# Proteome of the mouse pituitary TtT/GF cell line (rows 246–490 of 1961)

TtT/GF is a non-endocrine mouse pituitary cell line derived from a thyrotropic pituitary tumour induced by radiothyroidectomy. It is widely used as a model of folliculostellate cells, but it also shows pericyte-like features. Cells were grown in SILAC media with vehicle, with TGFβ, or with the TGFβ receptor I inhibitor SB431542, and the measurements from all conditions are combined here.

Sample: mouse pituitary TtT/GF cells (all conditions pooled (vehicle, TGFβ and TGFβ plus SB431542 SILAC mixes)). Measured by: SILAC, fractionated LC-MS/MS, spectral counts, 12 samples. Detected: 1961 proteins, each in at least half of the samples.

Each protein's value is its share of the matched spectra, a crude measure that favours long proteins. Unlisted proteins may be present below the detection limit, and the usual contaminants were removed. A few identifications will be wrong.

| rank | gene | accession | description | abundance (%) |
| --- | --- | --- | --- | --- |
| 246 | Myl12a | Q6ZWQ9 | Myosin, light chain 12A, regulatory, non-sarcomeric | 0.086 |
| 247 | G6pdx | Q00612 | Glucose-6-phosphate 1-dehydrogenase X | 0.086 |
| 248 | Nars1 | Q8BP47 | Asparagine--tRNA ligase, cytoplasmic | 0.086 |
| 249 | FAM120A | Q6A0A9 | Constitutive coactivator of PPAR-gamma-like protein 1 | 0.085 |
| 250 | Pla2g4a | P47713 | Cytosolic phospholipase A2 | 0.085 |
| 251 | Syncrip | Q7TMK9 | Heterogeneous nuclear ribonucleoprotein Q | 0.085 |
| 252 | Ppp2r1a | Q76MZ3 | Serine/threonine-protein phosphatase 2A 65 kDa regulatory subunit A alpha isoform | 0.085 |
| 253 | Cycs | P62897 | Cytochrome c, somatic | 0.085 |
| 254 | Pdcd6ip | Q9WU78 | Programmed cell death 6-interacting protein | 0.084 |
| 255 | Copb1 | Q9JIF7 | Coatomer subunit beta | 0.084 |
| 256 | Hnrnpul2 | Q00PI9 | Heterogeneous nuclear ribonucleoprotein U-like protein 2 | 0.084 |
| 257 | Lta4h | P24527 | Leukotriene A-4 hydrolase | 0.083 |
| 258 | Sec63 | Q8VHE0 | Translocation protein SEC63 homolog | 0.083 |
| 259 | Rps12 | P63323 | Small ribosomal subunit protein eS12 | 0.083 |
| 260 | Tardbp | Q921F2 | TAR DNA-binding protein 43 | 0.083 |
| 261 | Nedd4 | P46935 | E3 ubiquitin-protein ligase NEDD4 | 0.083 |
| 262 | Rpl6 | P47911 | Large ribosomal subunit protein eL6 | 0.083 |
| 263 | Oxct1 | Q9D0K2 | Succinyl-CoA:3-ketoacid coenzyme A transferase 1, mitochondrial | 0.083 |
| 264 | Matr3 | Q8K310 | Matrin-3 | 0.083 |
| 265 | Ddx1 | Q91VR5 | ATP-dependent RNA helicase DDX1 | 0.082 |
| 266 | Ran | P62827 | GTP-binding nuclear protein Ran | 0.082 |
| 267 | Epb41l2 | O70318 | Band 4.1-like protein 2 | 0.082 |
| 268 | Esyt1 | Q3U7R1 | Extended synaptotagmin-1 | 0.081 |
| 269 | Trap1 | Q9CQN1 | Heat shock protein 75 kDa, mitochondrial | 0.081 |
| 270 | Tomm70 | Q9CZW5 | Mitochondrial import receptor subunit TOM70 | 0.081 |
| 271 | H2az1 | P0C0S6 | Histone H2A.Z | 0.081 |
| 272 | Septin11 | Q8C1B7 | Septin-11 | 0.081 |
| 273 | Man2a1 | P27046 | Alpha-mannosidase 2 | 0.081 |
| 274 | Pgd | Q9DCD0 | 6-phosphogluconate dehydrogenase, decarboxylating | 0.081 |
| 275 | Gart | Q64737 | Trifunctional purine biosynthetic protein adenosine-3 | 0.08 |
| 276 | Map1b | P14873 | Microtubule-associated protein 1B | 0.079 |
| 277 | Arf1 | P84078 | ADP-ribosylation factor 1 | 0.079 |
| 278 | Cse1l | Q9ERK4 | Exportin-2 | 0.079 |
| 279 | Lars1 | Q8BMJ2 | Leucine--tRNA ligase, cytoplasmic | 0.078 |
| 280 | Lpp | Q8BFW7 | Lipoma-preferred partner homolog | 0.078 |
| 281 | Trim28 | Q62318 | Transcription intermediary factor 1-beta | 0.078 |
| 282 | Tmpo | Q61033 | Lamina-associated polypeptide 2, isoforms alpha/zeta | 0.077 |
| 283 | Rps27a | P62983 | Ubiquitin-ribosomal protein eS31 fusion protein | 0.077 |
| 284 | Lrpprc | Q6PB66 | Leucine-rich PPR motif-containing protein, mitochondrial | 0.077 |
| 285 | Elavl1 | P70372 | ELAV-like protein 1 | 0.076 |
| 286 | Arpc1b | Q9WV32 | Actin-related protein 2/3 complex subunit 1B | 0.076 |
| 287 | Ftl1 | P29391 | Ferritin light chain 1 | 0.076 |
| 288 | Impdh2 | P24547 | Inosine-5'-monophosphate dehydrogenase 2 | 0.076 |
| 289 | Prep | Q9QUR6 | Prolyl endopeptidase | 0.076 |
| 290 | Serpinb1a | Q9D154 | Leukocyte elastase inhibitor A | 0.075 |
| 291 | Ap2m1 | P84091 | AP-2 complex subunit mu | 0.075 |
| 292 | Psmd5 | Q8BJY1 | 26S proteasome non-ATPase regulatory subunit 5 | 0.075 |
| 293 | Ehd1 | Q9WVK4 | EH domain-containing protein 1 | 0.074 |
| 294 | Anxa4 | P97429 | Annexin A4 | 0.074 |
| 295 | Psmc5 | P62196 | 26S proteasome regulatory subunit 8 | 0.074 |
| 296 | Cavin1 | O54724 | Caveolae-associated protein 1 | 0.074 |
| 297 | Hmgb1 | P63158 | High mobility group protein B1 | 0.074 |
| 298 | Anxa8 | O35640 | Annexin A8 | 0.074 |
| 299 | Slc3a2 | P10852 | Amino acid transporter heavy chain SLC3A2 | 0.073 |
| 300 | Hnrnpab | Q99020 | Heterogeneous nuclear ribonucleoprotein A/B | 0.073 |
| 301 | Cat | P24270 | Catalase | 0.073 |
| 302 | Ddx21 | Q9JIK5 | Nucleolar RNA helicase 2 | 0.072 |
| 303 | Ganab | Q8BHN3 | Neutral alpha-glucosidase AB | 0.072 |
| 304 | Ppp2cb | P62715 | Serine/threonine-protein phosphatase 2A catalytic subunit beta isoform | 0.072 |
| 305 | Cald1 | E9QA15 | Caldesmon 1 | 0.072 |
| 306 | Clic1 | Q9Z1Q5 | Chloride intracellular channel protein 1 | 0.072 |
| 307 | Rplp2 | P99027 | Large ribosomal subunit protein P2 | 0.071 |
| 308 | Idh3a | Q9D6R2 | Isocitrate dehydrogenase [NAD] subunit alpha, mitochondrial | 0.071 |
| 309 | Rpl11 | Q9CXW4 | Large ribosomal subunit protein uL5 | 0.071 |
| 310 | Lap3 | Q9CPY7 | Cytosol aminopeptidase | 0.071 |
| 311 | Psmc3 | O88685 | 26S proteasome regulatory subunit 6A | 0.071 |
| 312 | Idh2 | P54071 | Isocitrate dehydrogenase [NADP], mitochondrial | 0.071 |
| 313 | Gnb1 | P62874 | Guanine nucleotide-binding protein G(I)/G(S)/G(T) subunit beta-1 | 0.071 |
| 314 | Ctsb | P10605 | Cathepsin B | 0.071 |
| 315 | Sars1 | P26638 | Serine--tRNA ligase, cytoplasmic | 0.071 |
| 316 | Atp6v1a | P50516 | V-type proton ATPase catalytic subunit A | 0.071 |
| 317 | Rpl9 | P51410 | Large ribosomal subunit protein uL6 | 0.07 |
| 318 | Thbs1 | P35441 | Thrombospondin-1 | 0.07 |
| 319 | Atp5f1c | Q91VR2 | ATP synthase F(1) complex subunit gamma, mitochondrial | 0.069 |
| 320 | Zyx | Q62523 | Zyxin | 0.069 |
| 321 | Ktn1 | Q61595 | Kinectin | 0.069 |
| 322 | Ywhab | Q9CQV8 | 14-3-3 protein beta/alpha | 0.068 |
| 323 | Dst | Q91ZU6 | Dystonin | 0.068 |
| 324 | Rps14 | P62264 | Small ribosomal subunit protein uS11 | 0.068 |
| 325 | Myl6 | Q60605 | Myosin light polypeptide 6 | 0.068 |
| 326 | Ltbp1 | Q8CG19 | Latent-transforming growth factor beta-binding protein 1 | 0.067 |
| 327 | Ssb | P32067 | Lupus La protein homolog | 0.067 |
| 328 | Pdlim1 | O70400 | PDZ and LIM domain protein 1 | 0.066 |
| 329 | Capg | P24452 | Macrophage-capping protein | 0.066 |
| 330 | Mvp | Q9EQK5 | Major vault protein | 0.066 |
| 331 | Mcm7 | Q61881 | DNA replication licensing factor MCM7 | 0.066 |
| 332 | Tufm | Q8BFR5 | Elongation factor Tu, mitochondrial | 0.066 |
| 333 | Mdh1 | P14152 | Malate dehydrogenase, cytoplasmic | 0.066 |
| 334 | Nsf | P46460 | Vesicle-fusing ATPase | 0.066 |
| 335 | Fkbp1a | P26883 | Peptidyl-prolyl cis-trans isomerase FKBP1A | 0.065 |
| 336 | Vdac3 | Q60931 | Non-selective voltage-gated ion channel VDAC3 | 0.065 |
| 337 | Capza2 | P47754 | F-actin-capping protein subunit alpha-2 | 0.065 |
| 338 | Septin2 | P42208 | Septin-2 | 0.065 |
| 339 | Sdha | Q8K2B3 | Succinate dehydrogenase [ubiquinone] flavoprotein subunit, mitochondrial | 0.065 |
| 340 | Adk | P55264 | Adenosine kinase | 0.065 |
| 341 | P4ha2 | Q60716 | Prolyl 4-hydroxylase subunit alpha-2 | 0.065 |
| 342 | Arcn1 | Q5XJY5 | Coatomer subunit delta | 0.065 |
| 343 | Mthfd1 | Q922D8 | C-1-tetrahydrofolate synthase, cytoplasmic | 0.065 |
| 344 | Prkcsh | O08795 | Glucosidase 2 subunit beta | 0.064 |
| 345 | Fh | P97807 | Fumarate hydratase, mitochondrial | 0.064 |
| 346 | Rtcb | Q99LF4 | RNA-splicing ligase RtcB homolog | 0.064 |
| 347 | Fus | P56959 | RNA-binding protein FUS | 0.064 |
| 348 | Tpm1 | P58771 | Tropomyosin alpha-1 chain | 0.064 |
| 349 | Rac1 | P63001 | Ras-related C3 botulinum toxin substrate 1 | 0.064 |
| 350 | Plin3 | Q9DBG5 | Perilipin-3 | 0.064 |
| 351 | Mars1 | Q68FL6 | Methionine--tRNA ligase, cytoplasmic | 0.064 |
| 352 | Rpl22 | P67984 | Large ribosomal subunit protein eL22 | 0.064 |
| 353 | Ptges3 | Q9R0Q7 | Prostaglandin E synthase 3 | 0.064 |
| 354 | Naalad2 | Q9CZR2 | N-acetylated-alpha-linked acidic dipeptidase 2 | 0.063 |
| 355 | Prdx6 | O08709 | Peroxiredoxin-6 | 0.063 |
| 356 | Rps11 | P62281 | Small ribosomal subunit protein uS17 | 0.063 |
| 357 | Psmc1 | P62192 | 26S proteasome regulatory subunit 4 | 0.063 |
| 358 | Usp14 | Q9JMA1 | Ubiquitin carboxyl-terminal hydrolase 14 | 0.063 |
| 359 | Cope | O89079 | Coatomer subunit epsilon | 0.063 |
| 360 | Gnai2 | P08752 | Guanine nucleotide-binding protein G(i) subunit alpha-2 | 0.062 |
| 361 | Sf3a1 | Q8K4Z5 | Splicing factor 3A subunit 1 | 0.062 |
| 362 | Acaa1a | Q921H8 | 3-ketoacyl-CoA thiolase A, peroxisomal | 0.062 |
| 363 | Hsd17b4 | P51660 | Peroxisomal multifunctional enzyme type 2 | 0.062 |
| 364 | Lamb1 | P02469 | Laminin subunit beta-1 | 0.062 |
| 365 | Mapk1 | P63085 | Mitogen-activated protein kinase 1 | 0.061 |
| 366 | Ugp2 | Q91ZJ5 | UTP--glucose-1-phosphate uridylyltransferase | 0.061 |
| 367 | Ctnna1 | P26231 | Catenin alpha-1 | 0.061 |
| 368 | Rps5 | P97461 | Small ribosomal subunit protein uS7 | 0.061 |
| 369 | Cyb5r3 | Q9DCN2 | NADH-cytochrome b5 reductase 3 | 0.061 |
| 370 | Psmd11 | Q8BG32 | 26S proteasome non-ATPase regulatory subunit 11 | 0.061 |
| 371 | Abce1 | P61222 | ATP-binding cassette sub-family E member 1 | 0.06 |
| 372 | Eif2s3x | Q9Z0N1 | Eukaryotic translation initiation factor 2 subunit 3, X-linked | 0.06 |
| 373 | Naca | P70670 | Nascent polypeptide-associated complex subunit alpha, muscle-specific form | 0.06 |
| 374 | Eif4b | Q8BGD9 | Eukaryotic translation initiation factor 4B | 0.059 |
| 375 | Rpl14 | Q9CR57 | Large ribosomal subunit protein eL14 | 0.059 |
| 376 | Rhoc | Q62159 | Rho-related GTP-binding protein RhoC | 0.059 |
| 377 | Rab14 | Q91V41 | Ras-related protein Rab-14 | 0.059 |
| 378 | Pgm1 | Q9D0F9 | Phosphoglucomutase-1 | 0.059 |
| 379 | Ddx6 | P54823 | Probable ATP-dependent RNA helicase DDX6 | 0.059 |
| 380 | Psma4 | Q9R1P0 | Proteasome subunit alpha type-4 | 0.059 |
| 381 | Gns | Q8BFR4 | N-acetylglucosamine-6-sulfatase | 0.059 |
| 382 | Sec23a | Q01405 | Protein transport protein Sec23A | 0.058 |
| 383 | Ehd2 | Q8BH64 | EH domain-containing protein 2 | 0.058 |
| 384 | Npm1 | Q61937 | Nucleophosmin | 0.058 |
| 385 | Ddx17 | Q501J6 | Probable ATP-dependent RNA helicase DDX17 | 0.058 |
| 386 | Sf3b2 | Q3UJB0 | Splicing factor 3B subunit 2 | 0.058 |
| 387 | Inf2 | Q0GNC1 | Inverted formin-2 | 0.058 |
| 388 | Phb2 | O35129 | Prohibitin-2 | 0.058 |
| 389 | Rab1b | Q9D1G1 | Ras-related protein Rab-1B | 0.058 |
| 390 | Eif5b | Q05D44 | Eukaryotic translation initiation factor 5B | 0.058 |
| 391 | Hist2h2aa1 | Q6GSS7 | Histone H2A type 2-A | 0.057 |
| 392 | Ctps1 | P70698 | CTP synthase 1 | 0.057 |
| 393 | Lrrc59 | Q922Q8 | Leucine-rich repeat-containing protein 59 | 0.057 |
| 394 | Tgm2 | P21981 | Protein-glutamine gamma-glutamyltransferase 2 | 0.057 |
| 395 | Ipo7 | Q9EPL8 | Importin-7 | 0.057 |
| 396 | Eif5a | P63242 | Eukaryotic translation initiation factor 5A-1 | 0.057 |
| 397 | Rpl13 | P47963 | Large ribosomal subunit protein eL13 | 0.056 |
| 398 | Supt16h | Q920B9 | FACT complex subunit SPT16 | 0.056 |
| 399 | Txndc5 | Q91W90 | Thioredoxin domain-containing protein 5 | 0.056 |
| 400 | Akr1b1 | P45376 | Aldo-keto reductase family 1 member B1 | 0.056 |
| 401 | Eftud2 | O08810 | 116 kDa U5 small nuclear ribonucleoprotein component | 0.056 |
| 402 | Nid1 | P10493 | Nidogen-1 | 0.056 |
| 403 | Dnpep | Q9Z2W0 | Aspartyl aminopeptidase | 0.056 |
| 404 | Ctnnd1 | P30999 | Catenin delta-1 | 0.056 |
| 405 | Snrnp200 | Q6P4T2 | U5 small nuclear ribonucleoprotein 200 kDa helicase | 0.056 |
| 406 | Actr2 | P61161 | Actin-related protein 2 | 0.055 |
| 407 | Ttll12 | Q3UDE2 | Tubulin--tyrosine ligase-like protein 12 | 0.055 |
| 408 | Tagln | P37804 | Transgelin | 0.055 |
| 409 | Pcbp2 | Q61990 | Poly(rC)-binding protein 2 | 0.055 |
| 410 | Ddost | O54734 | Dolichyl-diphosphooligosaccharide--protein glycosyltransferase 48 kDa subunit | 0.055 |
| 411 | Sugt1 | Q9CX34 | Protein SGT1 homolog | 0.055 |
| 412 | Septin9 | Q80UG5 | Septin-9 | 0.055 |
| 413 | Dctn1 | O08788 | Dynactin subunit 1 | 0.055 |
| 414 | Calu | O35887 | Calumenin | 0.055 |
| 415 | Xdh | Q00519 | Xanthine dehydrogenase/oxidase | 0.054 |
| 416 | Marcks | P26645 | Myristoylated alanine-rich C-kinase substrate | 0.054 |
| 417 | Tnpo1 | Q8BFY9 | Transportin-1 | 0.054 |
| 418 | Tpp2 | Q64514 | Tripeptidyl-peptidase 2 | 0.054 |
| 419 | Rps15 | P62843 | Small ribosomal subunit protein uS19 | 0.054 |
| 420 | Scamp3 | O35609 | Secretory carrier-associated membrane protein 3 | 0.054 |
| 421 | Nop56 | Q9D6Z1 | Nucleolar protein 56 | 0.054 |
| 422 | Copb2 | O55029 | Coatomer subunit beta' | 0.054 |
| 423 | Atp5po | Q9DB20 | ATP synthase peripheral stalk subunit OSCP, mitochondrial | 0.053 |
| 424 | Fhl2 | O70433 | Four and a half LIM domains protein 2 | 0.053 |
| 425 | Nap1l1 | P28656 | Nucleosome assembly protein 1-like 1 | 0.053 |
| 426 | Csde1 | Q91W50 | Cold shock domain-containing protein E1 | 0.053 |
| 427 | Rpl7 | P14148 | Large ribosomal subunit protein uL30 | 0.053 |
| 428 | Rab7a | P51150 | Ras-related protein Rab-7a | 0.053 |
| 429 | Serbp1 | Q9CY58 | SERPINE1 mRNA-binding protein 1 | 0.053 |
| 430 | Tmod3 | Q9JHJ0 | Tropomodulin-3 | 0.053 |
| 431 | Eif3c | Q8R1B4 | Eukaryotic translation initiation factor 3 subunit C | 0.053 |
| 432 | Pycr2 | Q922Q4 | Pyrroline-5-carboxylate reductase 2 | 0.053 |
| 433 | Flii | Q9JJ28 | Protein flightless-1 homolog | 0.052 |
| 434 | Rai14 | Q9EP71 | Ankycorbin | 0.052 |
| 435 | Col3a1 | P08121 | Collagen alpha-1(III) chain | 0.052 |
| 436 | Dctn2 | Q99KJ8 | Dynactin subunit 2 | 0.052 |
| 437 | Crip2 | Q9DCT8 | Cysteine-rich protein 2 | 0.052 |
| 438 | Farp1 | F8VPU2 | FERM, ARHGEF and pleckstrin domain-containing protein 1 | 0.052 |
| 439 | Plod1 | Q9R0E2 | Procollagen-lysine,2-oxoglutarate 5-dioxygenase 1 | 0.052 |
| 440 | Clic4 | Q9QYB1 | Chloride intracellular channel protein 4 | 0.052 |
| 441 | Tmem43 | Q9DBS1 | Transmembrane protein 43 | 0.052 |
| 442 | Col12a1 | Q60847 | Collagen alpha-1(XII) chain | 0.051 |
| 443 | Atp2b1 | G5E829 | Plasma membrane calcium-transporting ATPase 1 | 0.051 |
| 444 | Hsd17b10 | O08756 | 3-hydroxyacyl-CoA dehydrogenase type-2 | 0.051 |
| 445 | Hmox1 | P14901 | Heme oxygenase 1 | 0.051 |
| 446 | Fam162a | Q9D6U8 | Protein FAM162A | 0.051 |
| 447 | Septin7 | O55131 | Septin-7 | 0.05 |
| 448 | Rps20 | P60867 | Small ribosomal subunit protein uS10 | 0.05 |
| 449 | Tpt1 | P63028 | Translationally-controlled tumor protein | 0.05 |
| 450 | Eif3i | Q9QZD9 | Eukaryotic translation initiation factor 3 subunit I | 0.05 |
| 451 | Rpl37a | P61514 | Large ribosomal subunit protein eL43 | 0.05 |
| 452 | Cs | Q9CZU6 | Citrate synthase, mitochondrial | 0.05 |
| 453 | Snu13 | Q9D0T1 | NHP2-like protein 1 | 0.05 |
| 454 | Capzb | P47757 | F-actin-capping protein subunit beta | 0.05 |
| 455 | Csrp2 | P97314 | Cysteine and glycine-rich protein 2 | 0.05 |
| 456 | Col6a3 | E9PWQ3 | Collagen alpha-3(VI) chain | 0.05 |
| 457 | Rbm14 | Q8C2Q3 | RNA-binding protein 14 | 0.049 |
| 458 | Adss2 | P46664 | Adenylosuccinate synthetase isozyme 2 | 0.049 |
| 459 | Mcm2 | P97310 | DNA replication licensing factor MCM2 | 0.049 |
| 460 | Upf1 | Q9EPU0 | Regulator of nonsense transcripts 1 | 0.049 |
| 461 | Ero1a | Q8R180 | ERO1-like protein alpha | 0.049 |
| 462 | Hnrnpa0 | Q9CX86 | Heterogeneous nuclear ribonucleoprotein A0 | 0.049 |
| 463 | Sorbs3 | Q9R1Z8 | Vinexin | 0.049 |
| 464 | Rpl10a | P53026 | Large ribosomal subunit protein uL1 | 0.049 |
| 465 | Glo1 | Q9CPU0 | Lactoylglutathione lyase | 0.049 |
| 466 | Atxn10 | P28658 | Ataxin-10 | 0.049 |
| 467 | Rsl1d1 | Q8BVY0 | Ribosomal L1 domain-containing protein 1 | 0.048 |
| 468 | Atl3 | Q91YH5 | Atlastin-3 | 0.048 |
| 469 | Glg1 | Q61543 | Golgi apparatus protein 1 | 0.048 |
| 470 | Rps16 | P14131 | Small ribosomal subunit protein uS9 | 0.048 |
| 471 | Golgb1 | B2RWW2 | Golgb1 protein | 0.048 |
| 472 | Cttn | Q60598 | Src substrate cortactin | 0.048 |
| 473 | Galk1 | Q9R0N0 | Galactokinase | 0.048 |
| 474 | Atp1b3 | P97370 | Sodium/potassium-transporting ATPase subunit beta-3 | 0.048 |
| 475 | Psmc2 | P46471 | 26S proteasome regulatory subunit 7 | 0.048 |
| 476 | Vapa | Q9WV55 | Vesicle-associated membrane protein-associated protein A | 0.048 |
| 477 | Vdac2 | Q60930 | Non-selective voltage-gated ion channel VDAC2 | 0.047 |
| 478 | Dnajb4 | Q9D832 | DnaJ homolog subfamily B member 4 | 0.047 |
| 479 | Psmb4 | P99026 | Proteasome subunit beta type-4 | 0.047 |
| 480 | Hspa1a | Q61696 | Heat shock 70 kDa protein 1A | 0.047 |
| 481 | Ilk | O55222 | Scaffold protein ILK | 0.047 |
| 482 | Capza1 | P47753 | F-actin-capping protein subunit alpha-1 | 0.047 |
| 483 | Mcm3 | P25206 | DNA replication licensing factor MCM3 | 0.047 |
| 484 | Strap | Q9Z1Z2 | Serine-threonine kinase receptor-associated protein | 0.047 |
| 485 | Ranbp2 | Q9ERU9 | E3 SUMO-protein ligase RanBP2 | 0.047 |
| 486 | Arpc2 | Q9CVB6 | Actin-related protein 2/3 complex subunit 2 | 0.047 |
| 487 | Nsfl1c | Q9CZ44 | NSFL1 cofactor p47 | 0.047 |
| 488 | Hnrnpf | Q9Z2X1 | Heterogeneous nuclear ribonucleoprotein F | 0.047 |
| 489 | Nfu1 | Q9QZ23 | NFU1 iron-sulfur cluster scaffold homolog, mitochondrial | 0.046 |
| 490 | Rpl23a | P62751 | Large ribosomal subunit protein uL23 | 0.046 |